## Nucleoporin p58/p45 (Nup58), Mus musculus

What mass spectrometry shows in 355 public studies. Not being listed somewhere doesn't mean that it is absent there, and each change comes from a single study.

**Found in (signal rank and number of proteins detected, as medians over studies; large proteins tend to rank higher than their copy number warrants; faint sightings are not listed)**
- cancer-associated fibroblasts; no. 360 of 5500 (1 study)
- primary neurons; no. 670 of 9200 (1 study)
- KP-1 cells; no. 1000 of 3600 (1 study)
- E0771 cells; no. 1400 of 6000 (1 study)
- γδT17 cells; no. 1500 of 6100 (1 study)
- hepatoma cells; no. 1800 of 8600 (1 study)
- hematopoietic progenitor cells; no. 1600 of 6600 (1 study)
- colon epithelium (Mus musculus with Citrobacter rodentium); no. 1600 of 6300 (1 study)
- activated splenocytes; no. 1500 of 5000 (1 study)
- pancreatic cancer cells; no. 1800 of 7100 (1 study)
- spermatocytes; no. 1800 of 7000 (1 study)
- podocytes; no. 1800 of 7400 (1 study)
- LSK hematopoietic stem and progenitor cells; no. 840 of 1500 (1 study)
- CLU177 cells; no. 1400 of 4100 (1 study)
- KPK cells; no. 1400 of 3700 (1 study)
- gonadal white adipocytes; no. 2000 of 7600 (1 study)
- activated B cells; no. 2000 of 7800 (2 studies, 1900 to 2200)
- pluripotent stem cells; no. 1900 of 7000 (1 study)
- CD4+ T cells; no. 2000 of 7100 (7 studies, 1400 to 2300)
- CGR8 cells; no. 1800 of 6000 (1 study)
- astrocytes; no. 1900 of 6800 (2 studies, 1600 to 2200)
- mast cells; no. 1900 of 6600 (1 study)
- lymph node T cells; no. 2000 of 7000 (1 study)
- mammary tumor cells; no. 1300 of 2700 (1 study)
- forebrain; no. 2100 of 7600 (1 study)
- cortical neurons; no. 1900 of 6000 (3 studies, 1600 to 3000)
- blood progenitor cells; no. 2200 of 8300 (1 study)
- sperm; no. 1600 of 4200 (3 studies, 1500 to 1900)
- AML cells; no. 1900 of 5600 (1 study)
- intestine; no. 2200 of 7800 (2 studies, 1600 to 2800)
- kidney medullary cells; no. 1600 of 4200 (1 study)
- CD8+ T cells; no. 2000 of 6500 (12 studies, middle half 1900 to 2200)
- bone marrow inflammatory monocytes; no. 2100 of 6700 (1 study)
- marginal zone B cells; no. 1800 of 4900 (1 study)
- splenic marginal zone B cells; no. 1800 of 4900 (1 study)
- anterior presomitic mesoderm; no. 2200 of 7500 (1 study)
- leukemia stem cells; no. 2000 of 6100 (2 studies, 2000 to 2100)
- retinal progenitor cells; no. 1800 of 4700 (1 study)
- spermatogonia; no. 2000 of 5900 (2 studies, 1800 to 2200)
- somites; no. 2300 of 7500 (1 study)
- femur; no. 2100 of 6200 (1 study)
- IMG microglial cells; no. 2300 of 7700 (2 studies, 2200 to 2400)
- spinal cord stem cell cultures; no. 1800 of 4900 (1 study)
- mini-oocytes; no. 2000 of 6000 (1 study)
- head; no. 2000 of 5800 (1 study)
- lung adenocarcinoma cells; no. 2000 of 5500 (1 study)
- BV-2 cells; no. 2100 of 6200 (3 studies, 2100 to 2700)
- posterior presomitic mesoderm; no. 2300 of 7400 (1 study)
- Neuro-2a cells; no. 2300 of 7200 (2 studies, 1900 to 2600)
- T-cell blasts; no. 1700 of 4100 (1 study)
- testis; no. 2300 of 7200 (5 studies, 2000 to 3800)
- macrophages; no. 2000 of 5500 (2 studies, 1600 to 2400)
- splenic red pulp macrophages; no. 2200 of 6400 (1 study)
- cytotoxic T cells; no. 2200 of 6600 (5 studies, 1800 to 2400)
- granulosa cells; no. 1600 of 3200 (1 study)
- embryonic cerebral cortex; no. 2200 of 6200 (2 studies, 1900 to 2500)
- forearm bone; no. 2200 of 6400 (1 study)
- BMA3.1A7 cells; no. 2100 of 5500 (1 study)
- activated T cells; no. 1300 of 2300 (1 study)
- small cell lung cancer cells; no. 2200 of 5700 (1 study)
- neuroblastoma tumor; no. 2600 of 8200 (2 studies, 2300 to 2900)
- lineage-negative bone marrow cells; no. 1800 of 4000 (1 study)
- spinal cord neural stem cells; no. 2100 of 5400 (1 study)
- pancreatic epithelial cells; no. 2100 of 5400 (1 study)
- fibroblasts; no. 2300 of 6400 (2 studies, 1800 to 2800)
- thymus; no. 2600 of 7900 (2 studies, 2300 to 2800)
- gastruloids; no. 2100 of 5000 (1 study)
- cultured microglia; no. 2400 of 7000 (1 study)
- fetal liver HSPCs; no. 1800 of 3800 (1 study)
- microglia; no. 2200 of 6000 (7 studies, 1300 to 3000)
- Th17 cells; no. 2000 of 4600 (2 studies, 1900 to 2000)
- dentate gyrus granule cell layer; no. 1800 of 3700 (1 study)
- late 2-cell embryo; no. 2100 of 5200 (2 studies, 2000 to 2200)
- Ba/F3 cells; no. 2100 of 4900 (3 studies, 1900 to 2700)
- peritoneal macrophages; no. 2400 of 6800 (1 study)
- round spermatids; no. 2300 of 6100 (2 studies, 1800 to 2800)
- immortalized macrophages; no. 2100 of 4900 (1 study)
- T cells; no. 2500 of 6800 (2 studies, 2100 to 2800)
- pelvis; no. 2400 of 6100 (1 study)
- spleen B cells; no. 2300 of 5900 (2 studies, 2200 to 2400)
- ovary; no. 2500 of 6900 (2 studies, 2100 to 2900)
- intestinal epithelial cells; no. 2600 of 7300 (1 study)
- late 1-cell embryo; no. 2200 of 5200 (2 studies, 2000 to 2400)
- MutuDC cells; no. 2500 of 6400 (1 study)
- mIMCD-3 cells; no. 2200 of 5100 (2 studies, 1600 to 2800)
- pancreatic cancer organoids; no. 2200 of 5100 (1 study)
- embryonic fibroblasts; no. 2500 of 6400 (19 studies, middle half 2200 to 2700)
- muscle stem cells; no. 2400 of 5900 (2 studies, 1900 to 2800)
- embryonic stem cells; no. 2200 of 5000 (25 studies, middle half 1700 to 2300)
- Th2 cells; no. 2600 of 7200 (2 studies, 2600 to 2700)
- blastocyst; no. 2200 of 5100 (2 studies, 1900 to 2500)
- renal proximal tubule cells; no. 1400 of 2000 (1 study)
- retina; no. 2400 of 5800 (5 studies, 360 to 2600)
- J774A.1 cells; no. 2500 of 5900 (1 study)
- pericytes; no. 2300 of 5000 (1 study)
- preCFU-E bone marrow progenitors; no. 2100 of 4400 (1 study)
- preMegE bone marrow progenitors; no. 2100 of 4200 (1 study)
- neural retina; no. 2600 of 6200 (2 studies, 1900 to 3200)
- epididymal white adipose tissue; no. 2600 of 6100 (2 studies, 2400 to 2700)
- subcutaneous white adipose tissue; no. 2800 of 7100 (2 studies, 2400 to 3200)
- lung neutrophils; no. 2000 of 3800 (1 study)
- NSC-34 cells; no. 2700 of 6300 (1 study)
- B16-F10 cells; no. 2900 of 7400 (1 study)
- embryo; no. 2500 of 5400 (2 studies, 2100 to 2900)
- B cells; no. 2300 of 4700 (2 studies, 2000 to 2700)
- MIN6 cells; no. 3100 of 8300 (1 study)
- morula; no. 2200 of 4300 (2 studies, 2100 to 2400)
- MII oocytes; no. 2500 of 5200 (2 studies, 2200 to 2700)
- bone marrow neutrophils; no. 2100 of 3700 (2 studies, 1500 to 2700)
- spleen T cells; no. 2000 of 3300 (1 study)
- AML12 cells; no. 2600 of 5800 (2 studies, 2400 to 2900)
- large intestine; no. 3000 of 7300 (1 study)
- cardiac outflow tract; no. 2700 of 6200 (1 study)
- intestinal organoids; no. 2500 of 5300 (2 studies, 2300 to 2700)
- neural stem cells; no. 2200 of 4000 (3 studies, 2100 to 2500)
- bEnd.3 cells; no. 2500 of 5300 (2 studies, 2200 to 2900)
- lung; no. 2900 of 7000 (9 studies, middle half 2800 to 3500)
- adipose tissue; no. 2800 of 6500 (1 study)
- Hepa 1-6 cells; no. 3100 of 7800 (1 study)
- hippocampal CA pyramidal cell layer; no. 2100 of 3800 (1 study)
- full-grown oocytes; no. 2000 of 3400 (1 study)
- calvarial osteoblasts; no. 2500 of 4800 (1 study)
- muscle satellite cells; no. 1800 of 2700 (1 study)
- embryo head; no. 3000 of 7400 (1 study)
- Hoxb8-derived neutrophils; no. 2200 of 3900 (1 study)
- colon epithelial cells; no. 2700 of 5800 (4 studies, 2500 to 2900)
- iKras PDAC cells; no. 2600 of 5100 (1 study)
- primary hepatocytes; no. 2500 of 4900 (2 studies, 1800 to 3300)
- glomerulus; no. 3100 of 7400 (2 studies, 2600 to 3700)
- immortalized bone marrow-derived macrophages; no. 2700 of 5400 (2 studies, 2500 to 2900)
- skeletal muscle; no. 3000 of 6500 (3 studies, 2400 to 5700)
- LM3 cells; no. 2800 of 5800 (1 study)
- subcutaneous adipose tissue; no. 3400 of 8700 (1 study)
- visceral adipose tissue; no. 3500 of 8700 (1 study)
- Y1 cells; no. 2200 of 3400 (1 study)
- LLC cells; no. 2800 of 5500 (1 study)
- brain endothelial cells; no. 2800 of 5500 (3 studies, 2700 to 3200)
- lung fibroblasts; no. 3200 of 7100 (1 study)
- C2C12 myotubes; no. 2800 of 5400 (2 studies, 2300 to 3200)
- primary myoblasts; no. 2700 of 5000 (2 studies, 2100 to 3300)
- pre-B cells; no. 2100 of 3100 (1 study)
- lung tumor; no. 2600 of 4400 (1 study)
- hepatocytes; no. 3100 of 6600 (3 studies, 1000 to 4800)
- Hoxb8 progenitor cells; no. 2600 of 4800 (1 study)
- B16 cells; no. 2900 of 5600 (1 study)
- NIH-3T3 cells; no. 2900 of 5700 (5 studies, 2200 to 3300)
- stomach; no. 3400 of 7700 (3 studies, 3100 to 3600)
- gonadal adipose tissue; no. 3100 of 6400 (1 study)
- glomeruli; no. 3800 of 9700 (1 study)
- spleen; no. 3500 of 8100 (7 studies, 2200 to 4200)
- blood basophils; no. 2400 of 3700 (1 study)
- cortical GFP-negative cells; no. 2400 of 3900 (2 studies, 2000 to 2900)
- cortex; no. 3200 of 6700 (1 study)
- N9 microglia; no. 3100 of 6300 (1 study)
- C2C12 cells; no. 3100 of 6100 (2 studies, 2900 to 3300)
- bone marrow-derived macrophages; no. 3200 of 6300 (6 studies, 2400 to 3600)
- oocytes; no. 2500 of 3900 (3 studies, 2400 to 2500)
- cerebellum; no. 3300 of 6600 (5 studies, 2600 to 4000)
- MH22a cells; no. 3200 of 6300 (1 study)
- kidney; no. 3400 of 7100 (8 studies, middle half 3200 to 3700)
- liver; no. 3300 of 6400 (27 studies, middle half 2700 to 4100)
- RAW264.7 cells; no. 3000 of 5300 (3 studies, 2700 to 3200)
- hippocampus; no. 3400 of 6700 (10 studies, middle half 2800 to 4100)
- forebrain excitatory neurons; no. 2800 of 4700 (1 study)
- heart; no. 2900 of 4800 (9 studies, middle half 2800 to 3200)
- pancreatic islets; no. 3600 of 7200 (2 studies, 3400 to 3700)
- neocortex; no. 3000 of 5100 (1 study)
- peritoneal mast cells; no. 2900 of 4700 (1 study)
- thoracic aorta; no. 3800 of 7900 (1 study)
- preosteoclasts; no. 3200 of 5600 (1 study)
- Pfa1 cells; no. 2800 of 4100 (1 study)
- liver endothelial cells; no. 2800 of 4100 (1 study)
- MEF cells; no. 3100 of 5100 (1 study)
- bone marrow; no. 3900 of 7600 (2 studies, 3700 to 4100)
- colon; no. 4200 of 8800 (3 studies, 2400 to 5200)
- ileum; no. 3500 of 6100 (1 study)
- bone marrow monocytes; no. 2900 of 4200 (1 study)
- brain; no. 3900 of 7500 (11 studies, middle half 3600 to 4400)
- peritoneal exudate cells; no. 3100 of 4700 (1 study)
- small intestine; no. 3700 of 6900 (1 study)
- gastric epithelial cells; no. 3000 of 4400 (1 study)
- brown adipose tissue; no. 3500 of 6000 (4 studies, 2900 to 4000)
- striatum; no. 4000 of 7700 (2 studies, 2800 to 5100)
- liver sinusoidal endothelial cells; no. 3700 of 6500 (1 study)
- hypothalamus; no. 3800 of 6700 (2 studies, 3500 to 4100)
- cortical astrocytes; no. 3800 of 6500 (1 study)
- distal colon; no. 3600 of 6000 (1 study)
- hippocampal neurons; no. 4000 of 7300 (2 studies, 3700 to 4400)
- calvaria; no. 3200 of 4600 (1 study)
- proximal colon; no. 3700 of 5900 (1 study)
- kidney tubules; no. 3800 of 6600 (1 study)
- kidney glomerulus; no. 4500 of 8800 (1 study)
- cerebral cortex; no. 4000 of 7000 (5 studies, 2800 to 4600)
- pancreas; no. 4100 of 7400 (2 studies, 3300 to 5000)
- left atrium; no. 3600 of 5500 (1 study)
- midbrain; no. 3500 of 5100 (1 study)
- skin fibroblasts; no. 3700 of 5400 (1 study)
- right atrium; no. 3800 of 5500 (1 study)
- diaphragm; no. 4100 of 6100 (1 study)

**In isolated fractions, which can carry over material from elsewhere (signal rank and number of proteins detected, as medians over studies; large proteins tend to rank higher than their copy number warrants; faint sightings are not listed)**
- Engelbreth-Holm-Swarm sarcoma, extracellular matrix; no. 220 of 1600 (1 study)
- brain, pericentric heterochromatin; no. 360 of 2800 (1 study)
- liver, pericentric heterochromatin; no. 390 of 2100 (1 study)
- embryonic stem cells, nucleus; no. 700 of 6700 (1 study)
- pluripotent stem cells, chromatin; no. 690 of 5600 (1 study)
- mesothelial cells, membranes; no. 890 of 6000 (1 study)
- brain, nucleus; no. 700 of 3100 (1 study)
- small intestinal epithelial cells, membranes; no. 1200 of 6400 (1 study)
- liver, nucleus; no. 790 of 2800 (1 study)
- embryonic stem cells, chromatin; no. 990 of 4200 (3 studies, 870 to 1100)
- embryonic stem cells, nuclear extract; no. 1000 of 3800 (1 study)
- early differentiated embryonic stem cells, chromatin; no. 1100 of 4200 (1 study)
- hepatic stellate cells, membranes; no. 1100 of 3900 (1 study)
- C2C12 cells, nucleus; no. 1300 of 5800 (1 study)
- bone marrow, membranes; no. 1800 of 8500 (1 study)

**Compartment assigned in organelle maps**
- nucleus, including nuclear pore complex; cortical neurons
- nucleus; liver

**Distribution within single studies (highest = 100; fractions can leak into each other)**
- brain pericentric heterochromatin 100, liver pericentric heterochromatin 89, brain nucleus 40, liver nucleus 23
- microglia 100, BV-2 cells 40, cultured microglia 29
- fractions of neural stem cells: nucleus 100, whole 34, cytosol 10
- fractions of 4T1 cells: 2800 g pellet 100, motile vesicles 44, blebbisomes 43, large extracellular vesicles 41, down to small extracellular vesicles 37

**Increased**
- Cmtr1 conditional knockout vs control, in naive CD4 T cells from mouse lymph nodes, FACS sorted and activated for 20 h on plate-bound anti-CD3 and anti-CD28: 1.4× (n=4)
- anti-CD40 + IL-4 (40 h) vs naive, in B cells purified from lymph nodes of adult C57BL/6 mice: 1.7× (n=3)
- anti-IgM + anti-CD40 + IL-4 (40 h) vs naive, in B cells purified from lymph nodes of adult C57BL/6 mice: 1.7× (n=3)
- anti-IgM + IL-4 (40 h) vs naive, in B cells purified from lymph nodes of adult C57BL/6 mice: 1.9× (n=3)
- blastocyst vs full-grown oocyte, in blastocysts from C57BL/6J female x PWK/PhJ male mice, cultured in vitro from 8-cell embryos vs full-grown oocytes of C57BL/6J female mice: 1.8× (n=2)
- CYLD-deficient vs wild-type, day 3 of reprogramming, in mouse embryonic fibroblasts and early iPSC colonies during reprogramming with Yamanaka factors: 1.8× (n=3)
- CYLD-deficient vs wild-type, day 4 of reprogramming, in mouse embryonic fibroblasts and early iPSC colonies during reprogramming with Yamanaka factors: 1.9× (n=3)
- medium from Atg7 knockout adipocytes vs medium from wild type adipocytes, both on high-fat diet, in medium conditioned for 24 h by gonadal white adipose tissue adipocytes from high-fat-diet-fed mice: 1.7× (n=4)
- Pam3CSK4 priming then transfected lipid IVa vs untreated, in immortalized bone-marrow-derived macrophages from mice: 1.8× (n=3)
- LPS (6 h) vs untreated, in MARCKS knockout cells, in immortalized mouse macrophages with CRISPR MARCKS knockout: 1.7× (n=3)
- LPS (24 h) vs untreated, in MARCKS knockout cells, in immortalized mouse macrophages with CRISPR MARCKS knockout: 1.6× (n=3)
- bleomycin vs saline, in Vcan heterozygous mice, in lung tissue of mice: quantified only in Vcan+/- bleomycin (n=3)

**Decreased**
- rapamycin vs no rapamycin, both with anti-IgM + anti-CD40 + IL-4, in primary B cells from mouse lymph nodes, activated in culture: 1.7× (n=3)
- Compound 27 Elovl1 inhibitor (7 days) vs vehicle, in membrane fraction of bone marrow cells from INR leukemic mice co-cultured with bone marrow endothelial cells: 2.2× (n=3)
- diet-induced obesity (high-fat diet) vs normal chow control, in brown adipose tissue of adult male C57BL/6J mice: 2.7× (n=6)
- 4 weeks vs 1 week of age, in kidney of C57BL/6J mice: 1.6× (n=10)
- postnatal day 5 vs day 2, in oocytes isolated from mouse ovaries: 1.8× (n=6)
- postnatal day 15 vs day 10, in oocytes isolated from mouse ovaries: 1.9× (n=6)

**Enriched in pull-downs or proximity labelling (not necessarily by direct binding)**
- EdU pulse-chase (2 h) vs DMSO control with 2 h chase, in streptavidin pull-downs of EdU-labelled DNA-bound proteins from murine polyomavirus-infected C57 mouse embryonic fibroblasts: 9.6× (n=5)
- EU-labelled vs no-EU control, 2 h of NANOG degradation, in EU-RNA click-chemistry pull-downs from mouse embryonic stem cells: quantified only in EU 2 h (n=3)
- EU-labelled vs no-EU control, 6 h of NANOG degradation, in EU-RNA click-chemistry pull-downs from mouse embryonic stem cells: quantified only in EU 6 h (n=3)

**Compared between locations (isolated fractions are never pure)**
- isolated brain endothelial cells vs full brain tissue, in Mus musculus: 4.5× higher (n=4)
- nucleus vs whole cell input, in mouse neural stem cells: 3× higher (n=4)
- nucleus vs cytosol, in mouse neural stem cells: 9.6× higher (n=4)
- TIS vs parental cell lysate, in Mus musculus T-cell blasts: 5.4× lower (n=3)
- exosomes vs parental cell lysate, in Mus musculus T-cell blasts: quantified only in CD8 T cells (n=3)